60S ribosomal protein l18 (RHTO_04114), Rhodotorula toruloides

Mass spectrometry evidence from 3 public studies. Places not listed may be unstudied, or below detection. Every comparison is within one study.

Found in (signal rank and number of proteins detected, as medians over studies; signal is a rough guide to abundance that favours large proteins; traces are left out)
  cultured cells	no. 110 of 2800 (3 studies, 88 to 140)

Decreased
  xylose vs glucose as sole carbon source — Rhodotorula toruloides CBS 14 cells grown in batch bioreactor cultures under nitrogen limitation — 1.5× (n=3)
  120 h stationary phase vs 48 h exponential phase — Rhodotorula toruloides cells grown on xylose in batch bioreactors — 1.5× (n=3)
  adapted strain with 20 mmol/L H2O2 (171 h) vs parental strain without H2O2 (168 h), both in late stationary phase — Rhodotorula toruloides cells grown on xylose in batch bioreactors — 1.6× (n=3)